Protein composition of liver from NSG mice [1-391 of 5484]

Livers were collected from immunodeficient NSG mice given vehicle, wild-type L-asparaginase or the Q59L variant and sampled from day 0 to day 8, with all conditions pooled here. The liver handles amino acid and nitrogen metabolism and makes most plasma proteins, so it is a central organ for the systemic effects of amino acid depletion by asparaginase.

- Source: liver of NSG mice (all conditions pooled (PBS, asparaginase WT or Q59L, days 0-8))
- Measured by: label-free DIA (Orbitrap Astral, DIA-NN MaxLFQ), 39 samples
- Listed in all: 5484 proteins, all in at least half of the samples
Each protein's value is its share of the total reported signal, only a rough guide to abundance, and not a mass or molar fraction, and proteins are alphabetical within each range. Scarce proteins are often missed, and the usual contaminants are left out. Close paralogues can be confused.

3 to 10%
- Hbb-bs

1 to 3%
- Hba
- Hspa5

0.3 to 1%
- Actb/Actg1
- Adh1
- Alb
- Aldh1a1
- Aldh2
- Aldob
- Arg1
- Ass1
- Atp5f1a
- Atp5f1b
- Bhmt
- Calm1/Calm2/Calm3
- Cat
- Cox5b
- Cps1
- Cyb5a
- Dbi
- Eef1a1
- Etfa
- Etfb
- Fabp1
- Gapdh
- Glud1
- Gstm1
- Gstp1
- H2bc18
- H4c1
- Hmgcs2
- Hsp90ab1
- Hspa9
- Hspd1
- Hspe1
- Otc
- P4hb
- Pdia3
- Ppia
- Prdx1
- Prdx4
- Rgn
- Rida
- Rplp2
- Scp2
- Selenbp1
- Serpina1b
- Sod1
- Txn

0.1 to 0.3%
- Abhd14b
- Acaa1a
- Acaa2
- Acadm
- Acat1
- Acox1
- Acsm1
- Ahcy
- Akr1a1
- Akr1c6
- Akr1d1
- Aldh1l1
- Aldh4a1
- Aldh6a1
- Aldh9a1
- Anxa5
- Apoa1
- Atox1
- Atp5f1c
- Atp5f1d
- Atp5me
- Atp5pd
- Atp5pf
- Atp5po
- C1qbp
- Ca2
- Ca3
- Calr
- Ces1d
- Ces1f
- Ces2e
- Ces3a
- Cox4i1
- Cox5a
- Cox7c
- Csad
- Cth
- Cyb5r3
- Cycs
- Cyp2e1
- Ddt
- Dpys
- Echs1
- Eif4a1
- Eno1
- Fah
- Fbp1
- Glo1
- Glyat
- Gnmt
- Got2
- Gpx1
- Grhpr
- Gsta3
- Gstz1
- H1-4
- Hadh
- Hadha
- Hadhb
- Hibadh
- Hnrnpa2b1
- Hnrnpa3
- Hnrnpk
- Hpd
- Hsd17b10
- Hsd17b4
- Hsp90b1
- Hspa8
- Idh1
- Ivd
- Krt18
- Krt8
- Ldha
- Mat1a
- Mdh1
- Mdh2
- Mgst1
- Mup3
- Myl6
- Ncl
- Nme1
- Pc
- Pcbd1
- Pdia4
- Pebp1
- Pgk1
- Phb1
- Ppib
- Prdx2
- Prdx5
- Prdx6
- Ptms
- Rack1
- Rpl13a
- Rpl14
- Rpl17
- Rpl18
- Rpl22
- Rps12
- Rps16
- Rps21
- Rps25
- Rps27a
- Rps28
- Rps3
- Rps3a
- Rps9
- Sardh
- Selenbp2
- Serpina1a/Serpina1c
- Serpina3k
- Slc25a5
- Sord
- St13
- Stard10
- Tkfc
- Tkt
- Tpi1
- Tpt1
- Tst
- Tuba1a
- Tuba4a
- Ugp2
- Ugt1a7
- Ugt2b1
- Uox
- Uqcrc1
- Vcp
- Ywhaz

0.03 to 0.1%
- A4gnt
- Acadl
- Acads
- Acadvl
- Acat3
- Aco1
- Aco2
- Acox2
- Acsf2
- Acsl1
- Actn4
- Adk
- Aifm1
- Ak2
- Ak3
- Akr1c14
- Alad
- Aldh1a7
- Aldh7a1
- Anp32a
- Anxa6
- Apoa2
- Apoa4
- Arf5
- Asl
- Atp5mf
- B2m
- Bckdha
- Bdh1
- Blvrb
- Bphl
- C3
- C4b
- Ces3b
- Cfl1
- Cfl2
- Comt
- Cox7a2
- Cpt2
- Cs
- Ctsb
- Ctsd
- Cttn
- Cyp2c29
- Cyp2d10
- Cyp2d9
- Cyp2f2
- Cyp3a11
- Dbt
- Ddx3y
- Decr1
- Dld
- Dlst
- Dmgdh
- Eef1d
- Eef2
- Ephx1
- Ephx2
- Esd
- Etfdh
- Fabp5
- Fasn
- Fau
- Fga
- Fh
- Fkbp1a
- Fkbp2
- Fmo5
- Ftcd
- Gc
- Gcdh
- Gclc
- Gdi2
- Glul
- Gpd1
- Grpel1
- Gsta1
- Gstm2
- Gstm3
- H1-0
- H2az1/H2az2
- Haao
- Hdlbp
- Hebp1
- Hgd
- Hint1
- Hint2
- Hmgb1
- Hnrnpa1
- Hnrnpd
- Hpx
- Hsd11b1
- Hsd17b13
- Hsp90aa1
- Hyou1
- Inmt
- Kdm2b
- Keg1
- Kng1
- Lactb2
- Lasp1
- Lcp1
- Lman2
- Mcfd2
- Me1
- Mif
- Mpst
- Mrpl12
- Msra
- Mtco2
- Mttp
- Mug1
- Myl12b
- Naca
- Ndufa10
- Ndufa4
- Ndufs3
- Ndufs4
- Ndufv2
- Nedd8
- Nherf1
- Npm1
- Nucb1
- Nudt7
- Pah
- Pbld2
- Pcbp1
- Pdia6
- Pdzk1
- Pfn1
- Pgls
- Pgm1
- Pgrmc1
- Phb2
- Pklr
- Pon1
- Ppa1
- Prdx3
- Prkcsh
- Psma4
- Psma5
- Psma7
- Psmb6
- Psme1
- Ptma
- Pygl
- Pzp
- Q91V76 (Ester hydrolase C11orf54 homolog)
- Qdpr
- Rad23b
- Ran
- Rdh7
- Reep6
- Rpl12
- Rpl13
- Rpl21
- Rpl23a
- Rpl27a
- Rpl28
- Rpl35a
- Rpl38
- Rpl4
- Rpl6
- Rpl7
- Rpl7a
- Rpl9
- Rplp0
- Rps10
- Rps13
- Rps14
- Rps15a
- Rps18
- Rps2
- Rps7
- Rps8
- Rpsa
- Rrbp1
- Sar1b
- Sdha
- Sdhb
- Sec14l2
- Set
- Slc25a13
- Slc25a3
- Slc25a4
- Sod2
- Srsf1
- Srsf6
- Ssr1
- Stip1
- Sucla2
- Suclg1
- Suclg2
- Taldo1
- Timm8a1
- Tnnt3
- Tpm3
- Tpm3-rs7
- Ttc36
- Tubb4b
- Tufm
- Ugdh
- Ugt1a6
- Ugt2b17
- Uqcrb
- Uqcrc2
- Uqcrfs1
- Urah
- Uroc1
- Vim
- Ywhab
- Ywhae
- Ywhag

Urea cycle enzymes feature prominently: carbamoyl-phosphate synthase 1, argininosuccinate synthase, ornithine transcarbamylase and arginase-1. Liver fatty acid-binding protein, betaine-homocysteine methyltransferase, regucalcin and aldolase B are also typical hepatocyte proteins. Haemoglobin tops the list, reflecting the organ's rich blood supply.